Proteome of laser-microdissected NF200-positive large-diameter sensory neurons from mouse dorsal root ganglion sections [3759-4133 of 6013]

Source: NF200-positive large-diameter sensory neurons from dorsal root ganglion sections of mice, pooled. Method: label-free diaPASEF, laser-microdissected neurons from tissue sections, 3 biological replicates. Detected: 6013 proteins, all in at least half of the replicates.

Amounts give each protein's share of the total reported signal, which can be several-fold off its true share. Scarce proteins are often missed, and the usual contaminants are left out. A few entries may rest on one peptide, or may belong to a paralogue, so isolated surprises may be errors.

Rank	Symbol	Share (ppm)	Detected in
3759	Abca7	34	3/3
3760	Uevld	34	3/3
3761	Abraxas2	34	3/3
3762	Ccdc51	34	3/3
3763	Rc3h2	34	3/3
3764	Ube2d1	34	3/3
3765	Cnot4	34	3/3
3766	Drap1	34	3/3
3767	Bckdk	34	3/3
3768	Pgap1	34	3/3
3769	Ldhd	34	3/3
3770	Dennd10	34	3/3
3771	Ankh	34	3/3
3772	Chmp1a	34	3/3
3773	Lemd2	34	3/3
3774	Mtif2	34	3/3
3775	Alg9	34	3/3
3776	Stat5b	34	3/3
3777	Adam11	34	3/3
3778	Gnpda1	34	3/3
3779	Pdcd4	34	3/3
3780	Klhl26	34	3/3
3781	Nenf	34	3/3
3782	Pde6d	34	3/3
3783	Kcnc3	34	3/3
3784	Mars2	34	3/3
3785	Enoph1	34	3/3
3786	Rplp1	33	3/3
3787	Entpd1	33	3/3
3788	Slc12a9	33	3/3
3789	Ank3	33	3/3
3790	Lancl2	33	3/3
3791	Gclc	33	3/3
3792	Gne	33	3/3
3793	Rufy1	33	3/3
3794	Maz/Patz1	33	3/3
3795	Pla2g15	33	3/3
3796	Sgsm3	33	3/3
3797	Mpdz	33	3/3
3798	Nudcd1	33	3/3
3799	Elovl4	33	3/3
3800	Kcna2	33	3/3
3801	Bag5	33	3/3
3802	Ndufb6	33	3/3
3803	Mapk11	33	3/3
3804	Mettl13	33	3/3
3805	Smpd4	33	3/3
3806	Clstn3	33	3/3
3807	Art3	33	3/3
3808	Mbd2	33	3/3
3809	Ranbp9	33	3/3
3810	Vezt	33	3/3
3811	Chchd1	33	3/3
3812	Eif2b1	33	3/3
3813	Npr2	33	3/3
3814	Map2k2	33	3/3
3815	Slc25a29	33	3/3
3816	Phf5a	33	3/3
3817	Keap1	33	3/3
3818	Map2k7	33	3/3
3819	Lgi3	33	3/3
3820	Alg10b	33	3/3
3821	Wdr6	33	3/3
3822	Map1lc3a	33	3/3
3823	Gtf2f1	33	3/3
3824	Tbce	33	3/3
3825	Fam8a1	33	3/3
3826	Ppcs	33	3/3
3827	Wars2	33	3/3
3828	Phactr1	33	3/3
3829	Mrps2	33	3/3
3830	Crocc	33	3/3
3831	Crtc1	33	3/3
3832	Trafd1	33	3/3
3833	Mios	33	3/3
3834	Nav1	33	3/3
3835	Szrd1	33	3/3
3836	Gca	33	3/3
3837	Wipf1	33	3/3
3838	Heatr3	33	3/3
3839	Paqr4	33	3/3
3840	Pum3	33	3/3
3841	Mapk8ip3	33	3/3
3842	Chpf2	33	3/3
3843	Aasdhppt	33	3/3
3844	Mtmr2	33	3/3
3845	Abcb10	33	3/3
3846	Rtf1	33	3/3
3847	Itpk1	33	3/3
3848	Mrpl55	33	3/3
3849	Plxna2	33	3/3
3850	Ubxn7	33	3/3
3851	Ppm1j	33	3/3
3852	Optn	33	3/3
3853	Spg21	33	3/3
3854	Timm10b	33	3/3
3855	Cybc1	33	3/3
3856	Yars2	32	3/3
3857	Fhip2b	32	3/3
3858	Ppp6r2	32	3/3
3859	Arid1a	32	3/3
3860	Csnk1e	32	3/3
3861	Isoc1	32	3/3
3862	Ift140	32	3/3
3863	Septin4	32	3/3
3864	Srpk1	32	3/3
3865	Iqcb1	32	3/3
3866	Atg7	32	3/3
3867	Klhl22	32	3/3
3868	Tbcel	32	3/3
3869	Ttbk1	32	3/3
3870	Rab1b	32	3/3
3871	Tbc1d13	32	3/3
3872	Dpy19l1	32	3/3
3873	Derpc	32	3/3
3874	Yif1a	32	3/3
3875	Inhca	32	3/3
3876	Ube2b	32	3/3
3877	Hax1	32	3/3
3878	Ubac1	32	3/3
3879	Mindy3	32	3/3
3880	Kcnd1	32	3/3
3881	Otud7b	32	3/3
3882	Polr3a	32	3/3
3883	Akap8l	32	3/3
3884	Rusf1	32	3/3
3885	Ppp6c	32	3/3
3886	Pomgnt1	32	3/3
3887	Rela	32	3/3
3888	Tmem263	32	3/3
3889	Gtf2e1	32	3/3
3890	Iws1	32	3/3
3891	Garnl3	32	3/3
3892	Hras	32	3/3
3893	Dcun1d1	32	3/3
3894	Mpi	32	3/3
3895	Gigyf1	32	3/3
3896	Mrpl3	32	3/3
3897	Ark2n	32	3/3
3898	Ifi35	32	3/3
3899	Slu7	32	3/3
3900	Snx7	32	3/3
3901	Ehbp1	32	3/3
3902	Ptrhd1	32	3/3
3903	Dnlz	32	3/3
3904	Cbx1	32	3/3
3905	Rnf13	32	3/3
3906	Fam177a1	32	3/3
3907	Ccdc43	32	3/3
3908	Gfm2	32	3/3
3909	Enpp1	32	3/3
3910	Nudcd2	32	3/3
3911	Pon2	32	3/3
3912	Aplp2	32	3/3
3913	Acad11	32	3/3
3914	Sanbr	32	3/3
3915	Pctp	32	3/3
3916	Camk2n2	32	3/3
3917	Arg2	32	3/3
3918	Rabgap1l	32	3/3
3919	Ttc9c	32	3/3
3920	Slc45a1	32	3/3
3921	Jph3	32	3/3
3922	Hbs1l	32	3/3
3923	Nck2	32	3/3
3924	Cryab	32	3/3
3925	Tmem177	32	3/3
3926	Gfer	32	3/3
3927	Serping1	32	3/3
3928	Enox1/Enox2	32	3/3
3929	Edc3	32	3/3
3930	Cpq	32	3/3
3931	Ppp1r12b	32	3/3
3932	Ube2h	32	3/3
3933	Gpc6	32	3/3
3934	Ap3s1	31	3/3
3935	Wdr45b	31	3/3
3936	Uqcc1	31	3/3
3937	Tmf1	31	3/3
3938	Twf2	31	3/3
3939	Cops7b	31	3/3
3940	Tmod3	31	3/3
3941	Nit1	31	3/3
3942	Atp13a2	31	3/3
3943	Slc9a8	31	3/3
3944	P2ry12	31	3/3
3945	Tpgs1	31	3/3
3946	Prp4k	31	3/3
3947	Dars2	31	3/3
3948	B3glct	31	3/3
3949	Pald1	31	3/3
3950	Cryz	31	3/3
3951	Ik	31	3/3
3952	Tm2d2	31	3/3
3953	Yif1b	31	3/3
3954	Chga	31	3/3
3955	Erc1	31	3/3
3956	Hgsnat	31	3/3
3957	Fbxw17	31	3/3
3958	Arhgef18	31	3/3
3959	Dcun1d5	31	3/3
3960	Crot	31	3/3
3961	Mtss2	31	3/3
3962	Cntn2	31	3/3
3963	Arrb2	31	3/3
3964	Slc39a7	31	3/3
3965	Gipc1	31	3/3
3966	Srp9	31	3/3
3967	Atg5	31	3/3
3968	Alad	31	3/3
3969	Insr	31	3/3
3970	Mrs2	31	3/3
3971	Kctd8	31	3/3
3972	Snx10	31	3/3
3973	Abcg2	31	3/3
3974	Trir	31	3/3
3975	Polr2i	31	3/3
3976	Mtmr1	31	3/3
3977	Ifit1	31	3/3
3978	Akt3	31	3/3
3979	Seh1l	31	3/3
3980	Aldh16a1	31	3/3
3981	Pes1	31	3/3
3982	Rnf157	31	3/3
3983	Tmem259	31	3/3
3984	Tubgcp4	31	3/3
3985	Tmppe	31	3/3
3986	Dab2ip	31	3/3
3987	Arhgap44	31	3/3
3988	Faim	31	3/3
3989	S100a9	31	3/3
3990	Amigo1	31	3/3
3991	Depdc5	31	3/3
3992	Uba7	31	3/3
3993	Hmox1	31	3/3
3994	Cuedc1	31	3/3
3995	Gusb	31	3/3
3996	Bicd1	31	3/3
3997	Slc35b2	31	3/3
3998	Fermt3	31	3/3
3999	Mgst3	31	3/3
4000	Tsc2	31	3/3
4001	Scn11a	31	3/3
4002	Cstf3	31	3/3
4003	Tha1	31	3/3
4004	Cyth2	31	3/3
4005	Heatr5b	31	3/3
4006	Stat2	31	3/3
4007	Tsfm	31	3/3
4008	Glb1	30	3/3
4009	Adck1	30	2/3
4010	Pom121	30	3/3
4011	Phax	30	3/3
4012	Agfg2	30	3/3
4013	Cul7	30	3/3
4014	Pals1	30	3/3
4015	Pdzd8	30	3/3
4016	Myo9a	30	3/3
4017	Cetn1/Cetn2	30	3/3
4018	Rbm42	30	3/3
4019	Retreg1	30	3/3
4020	F11r	30	3/3
4021	Rex1bd	30	3/3
4022	Hdac6	30	3/3
4023	Stxbp3	30	3/3
4024	Smad4	30	3/3
4025	Rbbp7	30	3/3
4026	Bicd2	30	3/3
4027	Sqor	30	3/3
4028	Tfip11	30	3/3
4029	Sympk	30	3/3
4030	Prpf4	30	3/3
4031	Mrps14	30	3/3
4032	Bcas3	30	3/3
4033	Galnt5	30	3/3
4034	Kctd16	30	3/3
4035	Smg1	30	3/3
4036	Vps13d	30	3/3
4037	Lpar1	30	3/3
4038	Mrps9	30	3/3
4039	Gnl3l	30	3/3
4040	Slc1a4	30	3/3
4041	Scn4b	30	3/3
4042	Fn3k	30	3/3
4043	Sytl2	30	3/3
4044	Nubpl	30	3/3
4045	Nifk	30	3/3
4046	Cdh2	30	3/3
4047	Cdh11	30	3/3
4048	Ca5b	30	3/3
4049	Tapt1	30	3/3
4050	Trmt1	30	3/3
4051	Sgcb	30	3/3
4052	Steap3	30	3/3
4053	Qrsl1	30	3/3
4054	Vwa7	30	3/3
4055	Qsox2	30	3/3
4056	Tnxb	30	3/3
4057	Cox10	30	3/3
4058	Skic3	30	3/3
4059	Rbm4	30	3/3
4060	Lamtor3	30	3/3
4061	Coa7	30	3/3
4062	Mrps33	30	3/3
4063	Cpsf3	30	3/3
4064	Pptc7	30	3/3
4065	Gspt2	30	3/3
4066	Plcd4	30	3/3
4067	Cacna1h	30	3/3
4068	Celf2	30	3/3
4069	Mrpl48	30	3/3
4070	Mtpap	30	3/3
4071	Pfkfb4	30	3/3
4072	Mzt2	30	3/3
4073	Cnot3	30	3/3
4074	Tomm6	30	3/3
4075	Wdr45	30	3/3
4076	Abcd2	30	3/3
4077	Ncbp3	30	3/3
4078	Cdc16	30	3/3
4079	Mrpl49	30	3/3
4080	Vcpip1	30	3/3
4081	Cfap410	30	3/3
4082	Ebna1bp2	30	3/3
4083	Tubg1	30	3/3
4084	Gtf3c4	30	3/3
4085	Galc	30	3/3
4086	Sec11c	30	3/3
4087	Wdtc1	30	3/3
4088	Spire2	30	3/3
4089	Chl1	30	3/3
4090	Safb2	30	3/3
4091	Cwc27	30	3/3
4092	Ptdss1	30	3/3
4093	Cd99l2	30	3/3
4094	Chka	30	3/3
4095	Slc30a5	30	3/3
4096	Parp4	30	3/3
4097	Ascc3	30	3/3
4098	Shoc2	30	3/3
4099	Coq7	30	3/3
4100	Naa12	30	3/3
4101	Gnpda2	29	3/3
4102	Rprd1b	29	3/3
4103	Nadk2	29	3/3
4104	Fbxl16	29	3/3
4105	Smim26	29	3/3
4106	Rrm2b	29	3/3
4107	Rasgrf2	29	3/3
4108	Nes	29	3/3
4109	Bbln	29	3/3
4110	Aaas	29	3/3
4111	Pak3	29	3/3
4112	Kbtbd11	29	3/3
4113	Wipf2	29	3/3
4114	Polr2h	29	3/3
4115	Mrps31	29	3/3
4116	Fam98c	29	3/3
4117	Nt5c3a	29	3/3
4118	Serpinf1	29	3/3
4119	Kidins220	29	3/3
4120	Abhd11	29	3/3
4121	Q3TQI7	29	3/3
4122	Vps35l	29	3/3
4123	Syn2	29	3/3
4124	Anapc4	29	3/3
4125	Aldh1l2	29	3/3
4126	Htatsf1	29	3/3
4127	Prickle2	29	3/3
4128	Nop16	29	3/3
4129	Ganc	29	3/3
4130	Atp6v0a2	29	3/3
4131	Gab2	29	3/3
4132	Prkacb	29	3/3
4133	Smpd1	29	3/3